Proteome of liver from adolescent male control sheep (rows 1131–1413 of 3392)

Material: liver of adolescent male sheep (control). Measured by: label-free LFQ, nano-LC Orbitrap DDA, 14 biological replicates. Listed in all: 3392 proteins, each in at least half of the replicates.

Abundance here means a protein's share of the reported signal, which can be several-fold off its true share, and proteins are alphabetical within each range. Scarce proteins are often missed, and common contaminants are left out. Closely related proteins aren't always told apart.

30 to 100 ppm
A0A1B0Z9C5 (ORF1ab polyprotein) from Porcine reproductive and respiratory syndrome virus
A0A287BG57 (Uncharacterized protein) from Sus scrofa
AARS (Alanyl-tRNA synthetase) from Ovis aries
ABHD10 (Palmitoyl-protein thioesterase ABHD10, mitochondrial) from Bos taurus
ACAA2 (3-ketoacyl-CoA thiolase, mitochondrial) from Bos taurus
ACAD9 (Uncharacterized protein) from Bos taurus
ACAD9 (Acyl-CoA dehydrogenase family member 9) from Ovis aries
ACMSD (Aminocarboxymuconate semialdehyde decarboxylase) from Ovis aries
ACSS2 (Acyl-CoA synthetase short chain family member 2) from Ovis aries
ACTR1A (Alpha-centractin) from Sus scrofa
adk (Adenylate kinase) from Corynebacterium ulcerans
ADSL (Adenylosuccinate lyase) from Ovis aries
AFDN (Afadin, adherens junction formation factor) from Ovis aries
AFMID (Kynurenine formamidase) from Ovis aries
AGK (Acylglycerol kinase) from Ovis aries
AIMP2 (Uncharacterized protein) from Ovis aries
AK4 (Adenylate kinase 4, mitochondrial) from Bos taurus
AKR1B1 (Uncharacterized protein) from Capra hircus
ANP32A (Acidic leucine-rich nuclear phosphoprotein 32 family member A) from Bos taurus
ANP32B (Acidic leucine-rich nuclear phosphoprotein 32 family member B) from Ovis aries
ANXA3 (Annexin) from Ovis aries
AOX1 (Aldehyde oxidase 1) from Bos taurus
APOC3 (Apolipoprotein C-III) from Bos taurus
APRT (Adenine phosphoribosyltransferase) from Bos taurus
ARCN1 (Coatomer subunit delta) from Bos taurus
ARHGAP1 (Rho GTPase activating protein 1) from Bos taurus
ARHGEF10L (Rho guanine nucleotide exchange factor 10 like) from Equus caballus
ARL6IP5 (PRA1 family protein 3) from Bos taurus
ARL8B (ADP-ribosylation factor-like protein 8B) from Bos taurus
ARPC2 (Actin-related protein 2/3 complex subunit 2) from Bos taurus
ARPC3 (Actin-related protein 2/3 complex subunit 3) from Sus scrofa
ARPC5 (Actin-related protein 2/3 complex subunit 5) from Bos taurus
ASAH1 (N-acylsphingosine amidohydrolase 1) from Ovis aries
ASPN (Asporin) from Bos taurus
ATAD1 (ATPase family AAA domain-containing protein 1) from Bos taurus
ATP2A2 (Calcium-transporting ATPase) from Bos taurus
ATP5F1D (ATP synthase F(1) complex subunit delta, mitochondrial) from Bos taurus
BAG3 (BCL2 associated athanogene 3) from Ovis aries
BCL2L13 (BCL2 like 13) from Bos taurus
BCO2 (Beta-carotene oxygenase 2) from Ovis aries
BLMH (Bleomycin hydrolase) from Ovis aries
BPNT1 (3'(2'),5'-bisphosphate nucleotidase 1) from Bos taurus
BSG (Basigin (Ok blood group)) from Ovis aries
BZW1 (Basic leucine zipper and W2 domain-containin protein 1-like protein) from Equus caballus
CALD1 (L-caldesmon) from Bos taurus
CALU (Calumenin) from Sus scrofa
CAMK2D (Calcium/calmodulin-dependent protein kinase type II subunit delta) from Sus scrofa
CAPNS1 (Calpain small subunit 1) from Sus scrofa
CAST (Calpastatin isoform III) from Ovis aries
CBE74_03825 (Citrate synthase) from Corynebacterium ulcerans
CDC37 (Hsp90 co-chaperone Cdc37) from Bos taurus
CDC42 (Cell division control protein 42 homolog) from Bos taurus
CDC42BPB (CDC42 binding protein kinase beta) from Equus caballus
CERS2 (Ceramide synthase 2) from Bos taurus
CGN (Cingulin) from Ovis aries
CHDH (Choline dehydrogenase) from Bos taurus
CNN3 (Calponin-3) from Bos taurus
COASY (Coenzyme A synthase) from Bos taurus
COBLL1 (Cordon-bleu WH2 repeat protein like 1) from Ovis aries
COL6A6 (Collagen type VI alpha 6 chain) from Ovis aries
COPS2 (COP9 signalosome subunit 2) from Sus scrofa
COPS4 (COP9 signalosome complex subunit 4) from Bos taurus
CPT2 (Carnitine palmitoyltransferase 2) from Equus caballus
CRYM (Ketimine reductase mu-crystallin) from Bos taurus
CSDE1 (Cold shock domain containing E1) from Ovis aries
CSTF3 (CSTF3 protein) from Bos taurus
CTSA (Lysosomal protective protein) from Bos taurus
CUL4B (Cullin 4B) from Bos taurus
CYP27A1 (Cytochrome P450 family 27 subfamily A member 1) from Ovis aries
CYP2A6 (Cytochrome P450 2A6) from Bos taurus
CYP2C18 (Cytochrome P450 2C18) from Ovis aries
CYP2C33v4 (Cytochrome P450 2C33v4) from Sus scrofa
CYP3A24 (Cytochrome P450 3A24) from Ovis aries
D6L (Alpha-amanitin targe) from Cowpox virus
DAO (D-amino acid oxidase) from Ovis aries
DBNL (Drebrin like) from Ovis aries
DCXR (L-xylulose reductase) from Bos taurus
DDX3X (Uncharacterized protein) from Bos taurus
DECR2 (2,4-dienoyl CoA reductase 2) from Bos taurus
DHODH (Dihydroorotate dehydrogenase (quinone), mitochondrial) from Bos taurus
DHTKD1 (Dehydrogenase E1 and transketolase domain containing 1) from Ovis aries
DMGDH (Dimethylglycine dehydrogenase) from Ovis aries
DNAJA2 (DnaJ homolog subfamily A member 2) from Bos taurus
DNAJC11 (DnaJ homolog subfamily C member 11) from Bos taurus
DNAJC12 (DnaJ heat shock protein family (Hsp40) member C12) from Ovis aries
DNM1L (Dynamin-1-like protein) from Bos taurus
E2FB11 (Mannose C-type lectin receptor) from Ovis aries
EHD2 (EH-domain containing 2) from Bos taurus
EIF1 (Eukaryotic translation initiation factor 1) from Bos taurus
EIF2S1 (Eukaryotic translation initiation factor 2 subunit 1) from Bos taurus
EIF3A (Eukaryotic translation initiation factor 3 subunit A) from Equus caballus
EIF3I (Eukaryotic translation initiation factor 3 subunit I) from Bos taurus
EIF3L (Eukaryotic translation initiation factor 3 subunit L) from Bos taurus
EIF3M (Eukaryotic translation initiation factor 3 subunit M) from Bos taurus
EIF5B (Eukaryotic translation initiation factor 5B) from Ovis aries
EIF6 (Eukaryotic translation initiation factor 6) from Bos taurus
ELP1 (Elongator complex protein 1) from Ovis aries
EMC3 (ER membrane protein complex subunit 3) from Bos taurus
EPS8L2 (EPS8 like 2) from Bos taurus
ERH (Enhancer of rudimentary homolog) from Bos taurus
FAM120A (Family with sequence similarity 120A) from Ovis aries
FARP1 (FERM, ARH/RhoGEF and pleckstrin domain protein 1) from Bos taurus
FDFT1 (Squalene synthase) from Bos taurus
FGB (Fibrinogen beta chain) from Equus caballus
fH (Factor H) from Ovis aries
FKBP3 (Peptidyl-prolyl cis-trans isomerase FKBP3) from Bos taurus
FOXRED1 (FAD dependent oxidoreductase domain containing 1) from Ovis aries
G3MZ57 (Uncharacterized protein) from Bos taurus
GALT (Galactose-1-phosphate uridylyltransferase) from Ovis aries
GATB (Glutamyl-tRNA(Gln) amidotransferase subunit B, mitochondrial) from Ovis aries
GCA (Grancalcin) from Bos taurus
GCLM (Glutamate--cysteine ligase regulatory subunit) from Bos taurus
GET3 (ATPase GET3) from Bos taurus
GK2 (Uncharacterized protein) from Equus caballus
GLRX3 (Glutaredoxin 3) from Ovis aries
GMPPB (Mannose-1-phosphate guanylyltransferase catalytic subunit beta) from Bos taurus
GMPR2 (GMP reductase 2) from Bos taurus
GNB2 (Guanine nucleotide-binding protein G(I)/G(S)/G(T) subunit beta-2) from Bos taurus
GNPNAT1 (Glucosamine-phosphate N-acetyltransferase 1) from Bos taurus
GPS1 (G protein pathway suppressor 1) from Sus scrofa
GRHPR (Glyoxylate and hydroxypyruvate reductase) from Ovis aries
GSR (Glutathione-disulfide reductase) from Equus caballus
GUCY2F (Guanylate cyclase) from Ovis aries
HACD3 (Very-long-chain (3R)-3-hydroxyacyl-CoA dehydratase) from Ovis aries
HAL (Histidine ammonia-lyase) from Ovis aries
HEXB (Beta-hexosaminidase) from Ovis aries
HIST1H1D (Histone cluster 1 H1 family member d) from Ovis aries
HMGCS1 (3-hydroxy-3-methylglutaryl coenzyme A synthase) from Ovis aries
HMOX2 (Heme oxygenase 2) from Ovis aries
HNRNPAB (Uncharacterized protein) from Equus caballus
HNRNPC (Uncharacterized protein) from Equus caballus
HSD17B14 (Hydroxysteroid 17-beta dehydrogenase 14) from Ovis aries
IARS2 (Isoleucyl-tRNA synthetase 2, mitochondrial) from Ovis aries
IDE (Insulin-degrading enzyme) from Bos taurus
IPO5 (Importin 5) from Ovis aries
ITIH4 (Inter-alpha-trypsin inhibitor heavy chain family member 4) from Ovis aries
KARS (Lysine--tRNA ligase) from Bos taurus
KATNAL2 (Katanin p60 ATPase-containing subunit A-like 2) from Sus scrofa
KHSRP (KH-type splicing regulatory protein) from Bos taurus
KRAS (KRAS proto-oncogene, GTPase) from Sus scrofa
KYAT1 (Kynurenine aminotransferase 1) from Ovis aries
LAMA5 (Laminin subunit alpha 5) from Ovis aries
LAMP2 (Lysosomal-associated membrane protein 2) from Bos taurus
LANCL1 (LanC like 1) from Ovis aries
LOC100158011 (Aprotinin) from Sus scrofa
LOC101108092 (Uncharacterized protein) from Ovis aries
LOC101119087 (Uncharacterized protein) from Ovis aries
LOC101122926 (Uncharacterized protein) from Ovis aries
LOC105605606 (Uncharacterized protein) from Ovis aries
LPGAT1 (Lysophosphatidylglycerol acyltransferase 1) from Bos taurus
LRPPRC (Leucine rich pentatricopeptide repeat containing) from Ovis aries
LTN1 (Listerin E3 ubiquitin protein ligase 1) from Ovis aries
MGST2 (Microsomal glutathione S-transferase 2) from Bos taurus
MGST3 (Microsomal glutathione S-transferase 3) from Equus caballus
MGST3 (Glutathione S-transferase 3, mitochondrial) from Bos taurus
MIB1 (Mindbomb E3 ubiquitin protein ligase 1) from Ovis aries
MLYCD (MLYCD protein) from Bos taurus
MOGS (Mannosyl-oligosaccharide glucosidase) from Ovis aries
MPC2 (Mitochondrial pyruvate carrier) from Sus scrofa
MTF2 (Metal response element binding transcription factor 2) from Sus scrofa
MTPN (Myotrophin) from Ovis aries
MX1 (Interferon-induced GTP-binding protein Mx1) from Ovis aries
MYDGF (Myeloid derived growth factor) from Ovis aries
MYH14 (Myosin heavy chain 14) from Bos taurus
MYLK (Myosin light chain kinase, smooth muscle) from Sus scrofa
MYO18A (Myosin XVIIIA) from Ovis aries
MYO1C (Unconventional myosin-Ic) from Bos taurus
MYO1F (Myosin IF) from Ovis aries
NACA (Nascent polypeptide-associated complex subunit alpha) from Bos taurus
NADK (NAD kinase) from Ovis aries
NADSYN1 (Glutamine-dependent NAD(+) synthetase) from Ovis aries
NARS (Asparagine--tRNA ligase, cytoplasmic) from Bos taurus
ND3 (NADH-ubiquinone oxidoreductase chain 3) from Sus scrofa
NDUFA11 (Uncharacterized protein) from Ovis aries
NDUFA6 (NADH dehydrogenase [ubiquinone] 1 alpha subcomplex subunit 6) from Bos taurus
NDUFB7 (NADH:ubiquinone oxidoreductase subunit B7) from Ovis aries
NDUFS5 (NADH:ubiquinone oxidoreductase subunit S5) from Ovis aries
NID1 (Nidogen 1) from Ovis aries
NIPSNAP3A (Nipsnap homolog 3A) from Ovis aries
NIT1 (Nitrilase 1) from Ovis aries
NMNAT1 (Nicotinamide-nucleotide adenylyltransferase) from Ovis aries
NQO2 (N-ribosyldihydronicotinamide:quinone reductase 2) from Bos taurus
NT5C2 (Cytosolic purine 5'-nucleotidase) from Bos taurus
NUDT12 (NAD-capped RNA hydrolase NUDT12) from Bos taurus
NUDT19 (Nudix hydrolase 19) from Ovis aries
Ociad1 (OCIA domain-containing protein 1) from Bos taurus
OLA1 (Obg-like ATPase 1) from Bos taurus
ORF016 (Kelch) from Sheeppox virus
PABPC4 (Polyadenylate-binding protein) from Sus scrofa
PAPSS2 (3-phosphoadenosine 5-phosphosulfate synthase 2) from Bos taurus
PDCD6IP (Programmed cell death 6 interacting protein) from Ovis aries
PDLIM1 (PDZ and LIM domain protein 1) from Bos taurus
PGLS (6-phosphogluconolactonase) from Bos taurus
PGPEP1 (Pyroglutamyl-peptidase I) from Bos taurus
PHPT1 (14 kDa phosphohistidine phosphatase) from Bos taurus
PM20D1 (Peptidase M20 domain containing 1) from Ovis aries
PPA2 (Pyrophosphatase (inorganic) 2) from Ovis aries
PPID (Peptidyl-prolyl cis-trans isomerase D) from Bos taurus
PPIF (Peptidyl-prolyl cis-trans isomerase F, mitochondrial) from Bos taurus
PREP (Prolyl endopeptidase) from Ovis aries
PRPF19 (Pre-mRNA-processing factor 19) from Bos taurus
PRPF8 (Pre-mRNA processing factor 8) from Equus caballus
PRRC1 (Proline rich coiled-coil 1) from Sus scrofa
PSAP (Saposin-B-Val) from Sus scrofa
PSMA3 (Proteasome subunit alpha type-3) from Bos taurus
PSMB6 (Proteasome subunit beta type-6) from Bos taurus
PSMB7 (Proteasome subunit beta type) from Ovis aries
PSMC1 (Proteasome 26S ATPase subunit 1) from Bos taurus
PSMD13 (Proteasome 26S subunit, non-ATPase 13) from Ovis aries
PSMD14 (Proteasome (Prosome, macropain) 26S subunit, non-ATPase, 14) from Bos taurus
PSMD6 (Proteasome 26S subunit, non-ATPase 6) from Equus caballus
PSMD7 (26S proteasome non-ATPase regulatory subunit 7) from Bos taurus
PTGR3 (Prostaglandin reductase-3) from Bos taurus
PTPA (Serine/threonine-protein phosphatase 2A activator) from Bos taurus
PURA (DNA binding protein pur-alpha) from Ovis aries
Q08ET7 (Cytochrome P450 isoform 2J) from Ovis aries
RAB6A (Uncharacterized protein) from Bos taurus
RANBP3 (RAN binding protein 3) from Sus scrofa
RAP1A (Ras-related protein Rap-1A) from Bos taurus
RAP2C (Ras-related protein Rap-2c) from Bos taurus
RCN1 (Reticulocalbin 1) from Ovis aries
RHOA (Transforming protein RhoA) from Bos taurus
RHOC (Rho-related GTP-binding protein RhoC) from Bos taurus
RIPK1 (Receptor interacting serine/threonine kinase 1) from Bos taurus
RPAP1 (RNA polymerase II associated protein 1) from Ovis aries
RPL15 (Large ribosomal subunit protein eL15) from Bos taurus
RPL28 (Large ribosomal subunit protein eL28) from Bos taurus
RPL31 (Large ribosomal subunit protein eL31) from Bos taurus
RPL32 (Large ribosomal subunit protein eL32) from Bos taurus
RPL36 (Large ribosomal subunit protein eL36) from Bos taurus
RPS14 (Ribosomal protein S14) from Equus caballus
RPS15A (Small ribosomal subunit protein uS8) from Bos taurus
RPS21 (Small ribosomal subunit protein eS21) from Bos taurus
RRBP1 (Ribosome binding protein 1) from Bos taurus
S100A11 (Protein S100) from Ovis aries
SAR1A (Small COPII coat GTPase SAR1A) from Bos taurus
SARDH (Sarcosine dehydrogenase) from Ovis aries
SEPHS1 (Selenide, water dikinase 1) from Bos taurus
SEPSECS (O-phosphoseryl-tRNA(Sec) selenium transferase) from Bos taurus
SERPINA5 (Serpin family A member 5) from Ovis aries
SF3B1 (Splicing factor 3b subunit 1) from Bos taurus
SH3BGRL (Adapter SH3BGRL) from Bos taurus
SIAE (Uncharacterized protein) from Bos taurus
SKIV2L2 (Ski2 like RNA helicase 2) from Bos taurus
SLC22A1 (Solute carrier family 22 member 1) from Ovis aries
SLC25A15 (Uncharacterized protein) from Ovis aries
SLC27A5 (Uncharacterized protein) from Bos taurus
SLC2A2 (Solute carrier family 2 member 2) from Ovis aries
SLC9A3R1 (Na(+)/H(+) exchange regulatory cofactor NHE-RF) from Ovis aries
SLCO1B3 (Solute carrier organic anion transporter family member) from Ovis aries
SLCO2B1 (Solute carrier organic anion transporter family member) from Ovis aries
SNRPD3 (Small nuclear ribonucleoprotein D3 polypeptide) from Sus scrofa
SRPRA (SRP receptor alpha subunit) from Ovis aries
SSR1 (Translocon-associated protein subunit alpha) from Bos taurus
STOM (Stomatin) from Sus scrofa
SUPT16H (SPT16 homolog, facilitates chromatin remodeling subunit) from Bos taurus
SYNPO2 (Synaptopodin 2) from Ovis aries
TALDO1 (Transaldolase) from Bos taurus
TGFBI (Transforming growth factor beta induced) from Ovis aries
THOP1 (Thimet oligopeptidase) from Bos taurus
TJP1 (Tight junction protein 1) from Ovis aries
TJP2 (Uncharacterized protein) from Bos taurus
TMED7 (Transmembrane p24 trafficking protein 7) from Equus caballus
TPD52 (Tumor protein D52) from Bos taurus
TPK1 (Thiamine pyrophosphokinase) from Ovis aries
TPM1 (Tropomyosin alpha-1 chain) from Sus scrofa
TRIM25 (TRIM25 protein) from Bos taurus
TWF1 (Twinfilin-1) from Bos taurus
TXNRD1 (Thioredoxin reductase 1) from Ovis aries
TXNRD2 (Thioredoxin reductase 2) from Ovis aries
UBQLN1 (Ubiquilin 1) from Ovis aries
UPP2 (Uridine phosphorylase) from Bos taurus
USP5 (Ubiquitinyl hydrolase 1) from Ovis aries
VARS (Valyl-tRNA synthetase) from Equus caballus
VDAC3 (Non-selective voltage-gated ion channel VDAC3) from Bos taurus
VPS51 (VPS51, GARP complex subunit) from Equus caballus
W5NRF4 (Amine oxidase) from Ovis aries
W5NV16 (Uncharacterized protein) from Ovis aries
W5P0H3 (Uncharacterized protein) from Ovis aries
W5P2K5 (Uncharacterized protein) from Ovis aries
W5PBC0 (Uncharacterized protein) from Ovis aries
W5PHI7 (Uncharacterized protein) from Ovis aries
W5PJT9 (Uncharacterized protein) from Ovis aries